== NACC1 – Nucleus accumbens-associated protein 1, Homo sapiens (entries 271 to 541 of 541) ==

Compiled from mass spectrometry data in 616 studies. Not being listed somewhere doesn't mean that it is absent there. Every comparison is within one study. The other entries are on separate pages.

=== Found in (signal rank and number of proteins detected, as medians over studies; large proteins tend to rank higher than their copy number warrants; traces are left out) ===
• H460 cells: rank 3500 of 6500 (1 study)
• KCNR cells: rank 4000 of 8700 (1 study)
• CD4+ CAR-T cells: rank 3100 of 5100 (1 study)
• lung tumor: rank 3600 of 6800 (2 studies, 2800 to 4400)
• OECM-1 cells: rank 3500 of 6700 (1 study)
• SUM159PT cells: rank 3300 of 5600 (5 studies, 2900 to 4100)
• renal proximal tubular epithelial cells: rank 3800 of 7500 (1 study)
• HCCLM3 cells: rank 3300 of 5800 (1 study)
• BE(2)-C cells: rank 3800 of 7400 (1 study)
• THP-1 cells (Homo sapiens with Semliki Forest virus): rank 3100 of 4900 (1 study)
• 293T cells (Homo sapiens with Severe acute respiratory syndrome coronavirus 2): rank 3800 of 7600 (1 study)
• cancer cell lines: rank 3600 of 6600 (1 study)
• renal proximal tubular epithelial cells (Homo sapiens with BK polyomavirus): rank 3800 of 7500 (1 study)
• A549-hACE2 cells: rank 3600 of 6700 (1 study)
• Ishikawa cells: rank 3200 of 5400 (2 studies, 2700 to 3800)
• neurons: rank 3400 of 5800 (1 study)
• colorectal cancer organoids: rank 3500 of 6200 (1 study)
• ARPE-19 cells: rank 4100 of 8300 (1 study)
• VCaP cells: rank 3800 of 7100 (1 study)
• SW1463 cells: rank 4200 of 8600 (1 study)
• hepatic stellate cells: rank 3600 of 6400 (1 study)
• UT-7 cells: rank 3400 of 5900 (1 study)
• prostate cancer cells: rank 4100 of 8400 (2 studies, 3500 to 4700)
• OCI-AML5 cells: rank 3500 of 5900 (1 study)
• GAMG cells: rank 3800 of 7000 (2 studies, 3700 to 3900)
• LS1034 cells: rank 4000 of 7900 (1 study)
• astrocytes (Homo sapiens with Human immunodeficiency virus 1 with Severe acute respiratory syndrome coronavirus 2): rank 3400 of 5600 (1 study)
• liver metastasis: rank 3800 of 7000 (1 study)
• memory T cells: rank 3400 of 5500 (1 study)
• KG-1a cells: rank 3500 of 6000 (1 study)
• peripheral blood mononuclear cells: rank 3500 of 5900 (3 studies, 2700 to 4100)
• colorectal tumor: rank 4100 of 8000 (2 studies, 4000 to 4200)
• tumor: rank 3600 of 6200 (1 study)
• iPSC-derived macrophages: rank 4400 of 9100 (1 study)
• A549 cells (Homo sapiens with Human adenovirus C serotype 5): rank 3400 of 5600 (1 study)
• AML cells: rank 3400 of 5400 (2 studies, 3000 to 3800)
• mesangial cells: rank 3800 of 6800 (1 study)
• telencephalic organoids: rank 3600 of 5900 (1 study)
• 293T cells: rank 4000 of 7600 (1 study)
• CD4+ T cells: rank 4100 of 7700 (2 studies, 3300 to 4900)
• AGS cells: rank 3400 of 5300 (3 studies, 2400 to 3400)
• urothelial cells (Homo sapiens with BK polyomavirus): rank 4000 of 7500 (1 study)
• MEG-01 cells: rank 4000 of 7300 (2 studies, 3900 to 4100)
• skin fibroblasts: rank 3500 of 5700 (3 studies, 2800 to 3600)
• kidney: rank 3700 of 6400 (1 study)
• SK-MEL-147 cells: rank 4200 of 8000 (1 study)
• breast: rank 3600 of 5900 (1 study)
• HBEC3-KT cells: rank 3200 of 4600 (1 study)
• PANC-1 cells: rank 4000 of 7200 (4 studies, 2800 to 4600)
• umbilical vein endothelial cells: rank 3500 of 5600 (2 studies, 3500 to 3600)
• A549-ACE2 cells (Homo sapiens with Severe acute respiratory syndrome coronavirus 2): rank 3400 of 5200 (3 studies, 2700 to 3500)
• urothelial cells: rank 4100 of 7500 (1 study)
• SET-2 cells: rank 3700 of 5900 (1 study)
• iPSC-derived neural cells: rank 4400 of 8300 (1 study)
• tonsil: rank 3400 of 5000 (1 study)
• kidney tubular epithelial cells: rank 4600 of 9200 (1 study)
• tumor pericytes: rank 3600 of 5600 (1 study)
• iPSC-derived endothelial cells: rank 3900 of 6700 (1 study)
• SCaBER cells: rank 3500 of 5400 (1 study)
• colon cancer cells: rank 3800 of 6100 (1 study)
• LM3 cells: rank 3500 of 5300 (1 study)
• naive T cells: rank 3500 of 5400 (1 study)
• A549-ACE2 cells: rank 3500 of 5100 (3 studies, 2400 to 3500)
• OCI-AML3 cells: rank 3500 of 5200 (2 studies, 2900 to 4100)
• pancreatic neuroendocrine neoplasm: rank 4000 of 7000 (1 study)
• iPSC-derived dopaminergic neurons: rank 4500 of 8800 (1 study)
• skin organoid epidermis: rank 4100 of 7100 (1 study)
• gastric cancer cell lines: rank 4200 of 7500 (1 study)
• HFFF2 cells: rank 4000 of 6700 (1 study)
• Calu-3 cells (Homo sapiens with Severe acute respiratory syndrome coronavirus 2): rank 4200 of 7400 (3 studies, 3900 to 4600)
• astrocytes (Homo sapiens with Severe acute respiratory syndrome coronavirus 2): rank 3600 of 5600 (1 study)
• astrocytes: rank 3600 of 5600 (1 study)
• ML-2 cells: rank 3700 of 5800 (1 study)
• pelvis bone marrow: rank 3600 of 5500 (1 study)
• metastatic pancreatic ductal adenocarcinoma tumor: rank 4100 of 7000 (1 study)
• Calu-3 cells: rank 4200 of 7400 (2 studies, 4100 to 4300)
• EOL-1 cells: rank 3800 of 5900 (1 study)
• SKOV3-IP1 cells: rank 3900 of 6300 (1 study)
• NB4 cells: rank 3800 of 6000 (1 study)
• A549 cells (Homo sapiens with Influenza B virus): rank 3600 of 5300 (1 study)
• fibroblasts (Homo sapiens with Human betaherpesvirus 5): rank 4100 of 6900 (1 study)
• pelvis: rank 3700 of 5400 (1 study)
• Huh7 cells (Homo sapiens with SARS coronavirus): rank 4000 of 6500 (1 study)
• brain organoids (Homo sapiens with Oropouche virus): rank 3600 of 5200 (1 study)
• PL-21 cells: rank 3800 of 5700 (1 study)
• ME-1 cells: rank 3800 of 5800 (1 study)
• T-ALL cells: rank 4400 of 7500 (1 study)
• enteroids: rank 4000 of 6300 (1 study)
• SD-1 cells: rank 3900 of 5700 (1 study)
• SNU-C5 cells: rank 4700 of 8000 (1 study)
• Mono-Mac-6 cells: rank 4000 of 6000 (1 study)
• patient-derived tumoroids: rank 4300 of 6600 (1 study)
• cancer-associated fibroblasts: rank 4300 of 6700 (2 studies)
• SNU-C5 cells (Homo sapiens with Escherichia coli): rank 5000 of 9100 (1 study)
• lung: rank 5200 of 9800 (2 studies, 5000 to 5500)
• HMy2.C1R cells: rank 4700 of 7700 (1 study)
• pancreatic islets: rank 4400 of 6900 (1 study)
• BLM cells: rank 4700 of 7700 (1 study)
• PEO1 cells: rank 4300 of 6300 (1 study)
• SKM-1 cells: rank 4200 of 6000 (1 study)
• Caco-2 cells (Homo sapiens with Severe acute respiratory syndrome coronavirus 2): rank 4600 of 7400 (1 study)
• SW1990 cells: rank 4600 of 7000 (1 study)
• lentoid bodies: rank 5100 of 8700 (1 study)
• Ramos cells: rank 4500 of 6700 (2 studies, 4200 to 4800)
• kidney tubulointerstitium: rank 4500 of 6800 (1 study)
• iPSC-derived retinal pigment epithelium: rank 4800 of 7600 (1 study)
• OV231 cells: rank 4700 of 7200 (1 study)
• Hep3B2.1-7 cells: rank 4500 of 6600 (1 study)
• microglia: rank 4800 of 7200 (1 study)
• N/TERT-1 keratinocytes: rank 4700 of 6900 (1 study)
• articular chondrocytes: rank 5000 of 7200 (1 study)
• HFFF-TERT fibroblasts (Homo sapiens with Human betaherpesvirus 5): rank 5300 of 7800 (1 study)
• head and neck squamous cell carcinoma tumor: rank 6000 of 9200 (1 study)

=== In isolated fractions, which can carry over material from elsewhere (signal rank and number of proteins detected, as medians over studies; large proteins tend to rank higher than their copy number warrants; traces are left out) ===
• BEAS-2B cells, nucleus: rank 640 of 3600 (1 study)
• naive pluripotent stem cells, chromatin: rank 1100 of 5600 (1 study)
• HEK293F cells, nucleus: rank 1200 of 5100 (1 study)
• IMR-90 cells, insoluble fraction: rank 1900 of 7300 (1 study)
• fibroblasts, nucleus: rank 1900 of 6600 (1 study)
• fibroblasts, nucleus (Homo sapiens with Murine respirovirus): rank 2000 of 6600 (1 study)

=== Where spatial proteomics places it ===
• nucleus: NCI-H1568 cells, NCI-H1975 cells, NCI-H2009 cells, NCI-H727 cells, U2OS cells, SGBS preadipocytes
• chromatin: U2OS cells, CFBE41o- cells

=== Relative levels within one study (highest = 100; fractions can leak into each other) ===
• induced pluripotent stem cells 100, embryoid bodies 92, foreskin fibroblasts 32
• induced pluripotent stem cells 100, RKO cells 80, HT-29 cells 51
• A-498 cells 100, Caki-2 cells 59, Caki-1 cells 48, ECRF24 cells 46, down to ACHN cells 39
• embryonic stem cells 100, 2102Ep cells 93
• induced pluripotent stem cells 100, HUVEC 44, iPSC-derived endothelial cells 35
• NCI-H1975 cells 100, A431 cells 76, MCF7 cells 64, NCI-H2030 cells 63, down to BLM cells 27
• MIA PaCa-2 cells 100, AsPC-1 cells 70, HPAC cells 69, PANC-1 cells 51, down to SW1990 cells 31
• IGROV1 cells 100, OVSAHO cells 87, CaOV3 cells 79, SK-OV-3 cells 61, down to JHOC-5 cells 33
• fractions of neural stem cells: nucleus 100, whole 53, cytosol 43
• MOLM-16 cells 100, K562 cells 66, NOMO-1 cells 45

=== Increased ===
• human 22Rv1 prostate cancer cells vs human RWPE-1 benign prostate epithelial cells; 22Rv1 prostate cancer cells vs benign RWPE-1 cells, both in MEM: 1.8-fold (n=3)
• human A549 cells; NS1 G184R vs NS1 G184 virus (dsRNA-binding mutant, F103/M106 background): 1.8-fold (n=6)
• microdissected parenchymal regions of pancreas from pancreatic ductal adenocarcinoma patients; neoplastic parenchyma vs histologically healthy acinar parenchyma: 2.7-fold (n=9)
• laser-microdissected epithelial cells from human fallopian tube lesions and high-grade serous carcinoma; invasive carcinoma vs FOXJ1-negative epithelium: 1.9-fold (n=6)
• human induced pluripotent stem cells 201B7 vs human dermal fibroblasts HDF1388 in culture; iPSC 201B7 vs parental dermal fibroblasts: 4.9-fold (n=3)
• human K029A melanoma cells; chronic BRAF-inhibitor resistant vs parental, both DMSO-treated: 2.3-fold (n=3)
• human LNCaP prostate cancer cells vs human RWPE-1 benign prostate epithelial cells; LNCaP prostate cancer cells vs benign RWPE-1 cells, both in MEM: 2.5-fold (n=3)
• human MDA-MB-231 breast cancer cells vs human MCF-10A breast epithelial cells; MDA-MB-231 triple-negative breast cancer cells vs non-tumorigenic MCF-10A cells: 2.4-fold (n=9)
• hSYN1::dTomato-positive cells FACS-sorted from telencephalic organoids grown from human H9 dual reporter stem cells; day 120 vs day 40 in hSYN1::dTomato+ neurons: 1.4-fold (n=3)
• human PC3 prostate cancer cells vs human RWPE-1 benign prostate epithelial cells; PC3 prostate cancer cells vs benign RWPE-1 cells, both in MEM: 2.4-fold (n=3)
• chromatin fraction of human U2OS cells; H2O2 (5 min) vs untreated: 1.6-fold (n=4)

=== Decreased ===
• human A375 melanoma cells; CR-1-31-B (10 nM, 36 h) vs DMSO: 1.6-fold (n=4)
• BRAF-inhibitor-resistant human A375R melanoma cells selected with PLX4032; CR-1-31-B (10 nM, 36 h) vs DMSO: 1.7-fold (n=4)
• human A549 cells expressing doxycycline-induced V5-tagged proteins; IFNα (500 U/ml, 16 h) vs no IFNα, in V5-EGFP expressing cells: 2-fold (n=3)
• human cerebral organoids derived from stem cells; day 25 vs day 0 of differentiation: 2.1-fold (n=4)
• human cerebral organoids derived from stem cells; day 43 vs day 0 of differentiation: 2.6-fold (n=4)
• human cerebral organoids derived from stem cells; day 70 vs day 0 of differentiation: 3-fold (n=4)
• human cerebral organoids derived from stem cells; day 120 vs day 0 of differentiation: 2.9-fold (n=4)
• 10-week cortical organoids differentiated from human induced pluripotent stem cells vs human induced pluripotent stem cells (UCLiOO017-A-1 line); cortical organoids (IDMA medium) vs undifferentiated iPSCs: 3.6-fold (n=3)
• 10-week cortical organoids differentiated from human induced pluripotent stem cells vs human induced pluripotent stem cells (UCLiOO017-A-1 line); cortical organoids (BrainPhys medium) vs undifferentiated iPSCs: 4.4-fold (n=3)
• cultured human cells; covalent PIN1 inhibitor CL71 vs DMSO: 1.4-fold (n=2)
• human DU145 prostate cancer cells; menadione vs untreated: 1.5-fold (n=4)
• embryoid bodies differentiated from human HS980 embryonic stem cells vs human HS980 embryonic stem cells; embryoid body differentiation vs undifferentiated stem cells: 1.4-fold (n=3)
• human HEK293 cells; BI03058451 (1 µM, 24 h) vs DMSO: 1.4-fold (n=3)
• human HEK293 cells; CC-885 (1 µM, 24 h) vs DMSO: 1.4-fold (n=3)
• human HEK293T cells; cPDS vs untreated: 1.5-fold (n=5)
• human HEK293T cells; miR-34a vs negative control siRNA: 1.4-fold (n=5)
• human HEK293T cells; abasic-modified miR-34a vs negative control siRNA: 1.4-fold (n=5)
• human induced pluripotent stem cells undergoing hepatogenic differentiation; day 12 of hepatogenic differentiation vs day 0 undifferentiated: 5-fold (n=4)
• human embryonic stem cell-derived skeletal muscle myotubes (GENEA016 line) differentiated in culture; follistatin vs untreated: 1.7-fold (n=3)
• human HFF-1 foreskin fibroblasts; HCMV infection (48 h) vs mock, in wild-type cells: 1.9-fold (n=4)
• human HFF-1 foreskin fibroblasts; HCMV infection (72 h) vs mock, in ZAP knockout cells: 1.8-fold (n=4)
• human HMC3 microglial cells; narciclasine (24 h) vs DMSO: 3.4-fold (n=3)
• human HMC3 microglial cells; Torin2 (24 h) vs DMSO: 3.1-fold (n=3)
• human HT-1080 fibrosarcoma cells; miR-940 overexpression vs control pre-miR transfection: 1.6-fold (n=4)
• proliferative early-passage human IMR90 lung fibroblasts; serum starvation (0.01% FBS, 1 day) vs complete medium: 1.8-fold (n=3)
• induced hepatocytes differentiated from human iPSCs in culture vs human induced pluripotent stem cells; induced hepatocytes vs iPSCs, both control: 2.2-fold (n=5)
• human hiPSC-derived Ngn2-induced neurons vs human hiPSCs; Ngn2-induced neurons (18 days) vs hiPSCs: 3.2-fold (n=2)
• human iPSC-derived NGN2-induced glutamatergic neurons; differentiation time point 10 vs time point 1: 2.6-fold (n=2)
• H9 human embryonic stem cells differentiating into induced neurons by NGN2 induction; day 1 vs day 0 of neuronal differentiation: 1.4-fold (n=2)
• H9 human embryonic stem cells differentiating into induced neurons by NGN2 induction; day 2 vs day 0 of neuronal differentiation: 1.9-fold (n=2)
• H9 human embryonic stem cells differentiating into induced neurons by NGN2 induction; day 4 vs day 0 of neuronal differentiation: 2.1-fold (n=2)
• H9 human embryonic stem cells differentiating into induced neurons by NGN2 induction; day 6 vs day 0 of neuronal differentiation: 2.2-fold (n=2); this study has 3 more such comparisons
• human iPSC-derived NGN2-induced glial-free excitatory neurons (igNeurons) differentiated from iPSCs; 9 days of differentiation vs undifferentiated iPSCs: 12-fold (n=3)
• human iPSC-derived NGN2-induced glial-free excitatory neurons (igNeurons) differentiated from iPSCs; day 40 neurons vs undifferentiated iPSCs: quantified only in iPSC day 0 (n=3)
• human iPSC-derived cells carrying doxycycline-inducible NGN2, cultured feeder-free; day 7 of neuronal induction vs undifferentiated iPSCs: 4-fold (n=3)
• human iPSC-derived cells carrying doxycycline-inducible NGN2, cultured feeder-free; day 14 of neuronal induction vs undifferentiated iPSCs: 4.1-fold (n=3)
• human iPSC-derived cardiomyocytes; day 60 vs day 5 of maturation, wild type: 3.3-fold (n=3)
• human iPSC-derived cardiomyocytes; day 60 vs day 5 of maturation, cTnC D65A mutant: 2.3-fold (n=3)
• human iPSC-derived endothelial cells vs human induced pluripotent stem cells; iPSC-derived endothelial cells (day 21) vs undifferentiated iPSCs: 2.7-fold (n=3)
• human induced pluripotent stem cells differentiated into keratinocytes in culture; day 17 of differentiation vs day 0: 2.2-fold (n=5)
• human KOLF2.1J iPSCs differentiated into neurons in culture; day 3 of neuronal differentiation vs undifferentiated iPSCs: 2.1-fold (n=5)
• human KOLF2.1J iPSCs differentiated into neurons in culture; day 7 of neuronal differentiation vs undifferentiated iPSCs: 5.5-fold (n=5)
• human KOLF2.1J iPSCs differentiated into neurons in culture; day 10 of neuronal differentiation vs undifferentiated iPSCs: 5.6-fold (n=5)
• human KOLF2.1J iPSCs differentiated into neurons in culture; day 14 of neuronal differentiation vs undifferentiated iPSCs: 6.1-fold (n=5); this study has 2 more such comparisons
• human NGN3-inducible iPSC-derived neurons (NGN3m line) differentiated in culture; day 3 vs day 0 of doxycycline-induced NGN3 differentiation: 1.8-fold (n=3)
• human NGN3-inducible iPSC-derived neurons (NGN3m line) differentiated in culture; day 5 vs day 0 of doxycycline-induced NGN3 differentiation: 3.6-fold (n=3)
• human NGN3-inducible iPSC-derived neurons (NGN3m line) differentiated in culture; day 5 vs day 3 of doxycycline-induced NGN3 differentiation: 2.1-fold (n=3)
• human iPSC-derived (KOLF2.1J) neurons differentiated for 21 days; HSV-1 (MOI 0.1, 5 days) vs mock infection: 1.7-fold (n=3)
• human iPSC-derived (KOLF2.1J) neurons differentiated for 21 days; HSV-1 (MOI 1, 5 days) vs mock infection: 1.8-fold (n=3)
• human Ff-I01 iPSCs differentiated into hepatocyte-like cells in 2D culture; day 4 of differentiation vs day 0 iPSCs: 1.9-fold (n=2)
• human Ff-I01 iPSCs differentiated into hepatocyte-like cells in 2D culture; day 7 of differentiation vs day 0 iPSCs: 1.8-fold (n=3)
• human Ff-I01 iPSCs differentiated into hepatocyte-like cells in 2D culture; day 9 of differentiation vs day 0 iPSCs: 2.4-fold (n=3)
• human Ff-I01 iPSCs differentiated into hepatocyte-like cells in 2D culture; day 11 of differentiation vs day 0 iPSCs: 2.5-fold (n=3); this study has 3 more such comparisons
• human jejunal enteroids derived from adult stem cells; apical-out suspension culture vs Matrigel culture, both in differentiation medium for 6 days: 7.4-fold (n=4)
• human imatinib-resistant ImR K562 cells transduced with shRNA; LIN28A shRNA knockdown vs scrambled shRNA: 1.5-fold (n=3)
• human MCF7 breast cancer cells; STARD7 shRNA knockdown vs control shRNA: 1.6-fold (n=3)
• human MDA-MB-231 breast cancer cells; CD44 siRNA knockdown vs control: 1.3-fold (n=3)
• human MDA-MB-231 triple-negative breast cancer cells; TR-57 (150 nM, 48 h) vs DMSO vehicle: 1.5-fold (n=11)
• human MDA-MB-231BR breast cancer cells; Plasmax vs DMEM culture medium: quantified only in DMEM (n=3)
• human MDA-MB-468 breast cancer cells; CD44 siRNA knockdown vs control: 1.4-fold (n=3)
• 3D neural stem cell spheroids derived from human SBAD2 iPSCs by neural induction vs human SBAD2 induced pluripotent stem cells; day 21 neural stem cells vs day 0 iPSCs: 2.3-fold (n=5)
• human OCI-Ly8 diffuse large B cell lymphoma cells; DOT1L inhibitor plus EZH2 inhibitor vs DMSO: 1.6-fold (n=4)
• pancreatic cells differentiated in vitro from human embryonic stem cell line HUES8; day 59 duct-like organoids vs day 13 pancreatic progenitors: 1.4-fold (n=3)
• human PC3 cells; compound T (48 h) vs DMSO: 2.1-fold (n=3)
• human ReNcell neural stem cells differentiated into neurons; day 18 vs day 0 of neuronal induction, 2D culture: 1.7-fold (n=2)
• human RPE1 cells arrested in G1 with palbociclib; palbociclib alone (enlarged) vs palbociclib plus Torin1 for 6 days: 1.4-fold (n=3)
• in vitro differentiated human SGBS adipocytes; 10 µM TBBPA vs DMSO (8 days): 2.1-fold (n=4)
• human SH-SY5Y neuroblastoma cells; retinoic acid then retinoic acid plus TPA in 10% FBS for 6 days vs undifferentiated: 1.8-fold (n=3)
• human SH-SY5Y neuroblastoma cells; retinoic acid then retinoic acid plus TPA in 3% FBS for 6 days vs undifferentiated: 1.8-fold (n=3)
• human SW620 colorectal adenocarcinoma cells vs human SW480 colorectal adenocarcinoma cells; SW620 vs SW480 cells: 1.4-fold (n=3)
• human U251 glioblastoma cells under continuous temozolomide treatment; temozolomide for 6 days vs untreated: 1.8-fold (n=5)
• human U937 promonocytic cells; DON vs untreated: 1.3-fold (n=3)
• human U937 promonocytic cells; DON plus prostratin vs untreated: 1.3-fold (n=3)
• human WI-38 fibroblast cells; aging vs control: 2-fold

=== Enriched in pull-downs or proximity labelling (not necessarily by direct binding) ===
• streptavidin pull-downs of biotinylated proteins from human AD-293 cells transiently expressing BirA* fusions, grown with biotin; BirA*-TLK2 pull-down vs BirA* alone: 2.3-fold (n=9)
• anti-HA pull-downs from human cultured cells arrested in mitosis with nocodazole and treated with BI-2536; PLK1-3HA pull-down vs control pull-down: 11-fold (n=6)
• BioID streptavidin pull-downs of BirA*-GR from human Flp-In T-REx 293 cells vs streptavidin pull-downs of BirA* control from human Flp-In T-REx 293 cells; BirA*-GR pull-down vs BirA* alone, both with dexamethasone: 5-fold (n=2)
• BioID proximity-labeling pull-downs from human Flp-In T-REx 293 cells; BirA-ADAR1 p110 EAA mutant vs BirA-GFP, untreated: quantified only in p110 EAA untreated (n=3)
• BioID proximity-labeling pull-downs from human Flp-In T-REx 293 cells; BirA-ADAR1 p110 EAA mutant vs BirA-GFP, both interferon alpha 2a treated: quantified only in p110 EAA IFN (n=3)
• streptavidin pull-downs from human HEK293 cells; BirA*Flag-tLT330 pull-down vs BirA*Flag alone: 4.1-fold (n=3)
• Strep affinity pull-downs from human HEK293T cells; TwinStrep-AMPK alpha1 pull-down vs vector control pull-down: 31-fold (n=3)
• anti-GFP chromatin pull-downs from human HEK293T cells with doxycycline-induced GFP-tagged protein; ZBTB7A-GFP pull-down vs GFP alone: quantified only in ZBTB7A-GFP (n=2)
• streptavidin pull-downs from human HEK293T (Flp-In T-REx 293) cells with tetracycline-induced expression of the biotin ligase BirA*, grown with biotin; PSMA4-BirA* pull-down vs BirA* alone: 4.1-fold (n=4)
• streptavidin pull-downs of biotinylated proteins from human HEK293T cells expressing miniTurbo fusions; MAFG miniTurbo pull-down (DMSO) vs NLS-miniTurbo control: 7.5-fold (n=2)
• streptavidin pull-downs of biotinylated proteins from human HEK293T cells expressing miniTurbo fusions; ZNF746 miniTurbo pull-down (DMSO) vs NLS-miniTurbo control: quantified only in ZNF746 DMSO (n=3)
• anti-FLAG pull-downs from human HEK293T cells; FLAG-USP19 pull-down vs FLAG-MXRA8 pull-down: quantified only in USP19 bait (n=4)
• Strep-Tactin XT pull-downs from human HEK293T cell lysate; E6AP-Ub conjugate pull-down vs ubiquitin bait pull-down: quantified only in E6AP-Ub bait (n=3)
• streptavidin pull-downs of biotinylated proteins from live human HEK293T cells expressing APEX2 constructs; APEX2-lamin A fusion vs free APEX2: 2.7-fold (n=4)
• anti-FLAG pull-downs from nuclear extract of human induced pluripotent stem cells; MBD3-3xFLAG pull-down vs untagged control pull-down: quantified only in MBD3-FLAG (n=3)
• antibody pull-downs from DSSO-crosslinked human Jurkat cells; anti-NOP14 pull-down vs isotype IgG control, DMSO-treated cells: quantified only in NOP14 Ab, DMSO (n=4)
• ChIP pull-downs of crosslinked chromatin from human Jurkat cells; MYB ChIP vs IgG ChIP, both DMSO-treated: 7.3-fold (n=4)
• ChIP pull-downs of crosslinked chromatin from human Jurkat cells; MYB ChIP vs IgG ChIP, both dTAG-treated: 6.5-fold (n=4)
• streptavidin pull-downs of BioID fusions from human LNCaP cells; FOXA1-BioID vs GFP-BioID: quantified only in FOXA1 bait (n=3)
• RIME pull-downs from human MCF7 cells; anti-ER pull-down vs rabbit IgG, both DMSO-treated: quantified only in ER DMSO (n=4)
• RIME pull-downs from human MCF7 cells; anti-ER pull-down vs rabbit IgG, both Nutlin-treated: quantified only in ER Nutlin (n=4)
• streptavidin pull-downs of biotinylated proteins from human MRC-5/hTERT lung fibroblasts expressing TurboID fusions; IRF9-TurboID vs TurboID-GFP, both with IFN-α2 for 20 min: quantified only in IRF9 20 min (n=3)
• streptavidin pull-downs of biotinylated proteins from human MRC-5/hTERT lung fibroblasts expressing TurboID fusions; IRF9-TurboID vs TurboID-GFP, both with IFN-α2 for 120 min: quantified only in IRF9 120 min (n=3)
• neutravidin pull-downs of biotinylated proteins from human NB4 cells expressing BirA ligase; C/EBPα p42-BirA vs BirA alone: 7.3-fold (n=8)
• neutravidin pull-downs of biotinylated proteins from human NB4 cells expressing BirA ligase; C/EBPα p30-BirA vs BirA alone: 5.3-fold (n=4)
• streptavidin pull-downs from human cells with doxycycline-induced NRAS Q61R expression after 14 days of senescence induction; 673A-MA probe pull-down vs DMSO no-probe control: quantified only in 673A-MA probe (n=4)
• RIME pull-downs from human OCI-Ly7 lymphoma cells; anti-PCGF6 pull-down vs rabbit IgG, DMSO-treated cells: quantified only in PCGF6 DMSO (n=4)
• streptavidin pull-downs from human U2OS cells expressing myc-BirA* constructs; myc-BirA*-TLE3 proximity labelling vs myc-BirA* alone: 3.4-fold (n=2)
• RIME chromatin pull-downs from human VCaP cells; SUMO2/3 pull-down vs IgG control pull-down, vehicle-treated: quantified only in SUMO DMSO vehicle (n=3)

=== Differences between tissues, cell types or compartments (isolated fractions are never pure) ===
• Homo sapiens; embryonal carcinoma cells vs foreskin fibroblasts: quantified only in EC cells (n=3)
• Homo sapiens; cultured fibroblasts vs cultured keratinocytes: 2.7-fold higher (n=5)
• Homo sapiens; embryonic stem cells vs foreskin fibroblasts: quantified only in hESCs (n=3)
• laser-microdissected epithelial cells from human fallopian tube lesions and high-grade serous carcinoma; FOXJ1-positive vs FOXJ1-negative epithelium: 1.6-fold lower (n=25)
• Homo sapiens; fibroblasts vs iPSCs: 2.8-fold lower (n=3)
• Homo sapiens; foreskin fibroblasts vs H9 embryonic stem cells: 1.5-fold lower (n=3)
• Homo sapiens; foreskin fibroblasts vs HS980 embryonic stem cells: 1.7-fold lower (n=3)
• Homo sapiens HEK293F cells; nuclear fraction vs cytoplasmic fraction: 7.9-fold higher (n=4)
• human HEK293T cells expressing cleavable epitope-tagged SEC61b; microsomes vs cell lysate: 2.1-fold lower (n=3)
• Homo sapiens; HT-29 cells vs iPSCs: 1.9-fold lower (n=3)
• Homo sapiens; HUVECs vs iPSCs: 2-fold lower (n=3)
• Homo sapiens; hiPS cells vs HEK293 cells, both carrying inducible KRAB-dCas9: 4.2-fold higher (n=3)
• Homo sapiens; KURAMOCHI vs OVSAHO cells: 2.4-fold lower (n=6)
• Homo sapiens; KURAMOCHI vs CAOV3 cells: 2.2-fold lower (n=6)
• Homo sapiens; liver sinusoidal endothelial cells vs hepatocytes: 5.2-fold higher (n=3)
• human neural stem cells; nucleus vs whole cell input: 1.8-fold higher (n=4)
• human neural stem cells; nucleus vs cytosol: 2.1-fold higher (n=4)
• Homo sapiens; hSYN1::dTomato+ neurons vs SOX2::EGFP+ progenitors at day 40: 1.5-fold lower (n=3)
• Homo sapiens; PC3 vs 22RV1 cells, both vehicle controls in full medium: 1.8-fold higher (n=2)

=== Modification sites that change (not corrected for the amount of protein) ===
• S145 phosphorylation (Q96RE7): human 5637 bladder cancer cells; hypoxia and glucose deprivation vs normoxia and glucose-replete: quantified only in 5637 normoxia (n=3)
• S145 phosphorylation (Q96RE7): human SW-480 colorectal adenocarcinoma cells; LB-100 (4 µM, 12 h) vs untreated: 1.8-fold lower (n=4)
• S175 phosphorylation (Q96RE7): human pancreatic ductal adenocarcinoma cells; copanlisib plus subasumstat (24 h) vs vehicle control (24 h): 3.4-fold higher (n=3)
• S188 phosphorylation (Q96RE7): human BL-2 Burkitt lymphoma cells; 30 min anti-IgM stimulation vs unstimulated, both with DMSO solvent: 4.5-fold lower (n=2)
• S188 phosphorylation (Q96RE7): human MIA PaCa-2 pancreatic cancer cells; MRTX1257 (24 h) vs DMSO: 2.1-fold lower (n=4)
• S188 phosphorylation (Q96RE7): human PANC-1 pancreatic carcinoma cells; vvDD-IL2 vaccinia virus infection vs mock: 2.7-fold lower (n=4)
• T491 phosphorylation (Q96RE7): human pluripotent stem cells differentiating into cerebral organoids; 8 days vs 0 min of differentiation: 1.6-fold lower (n=4)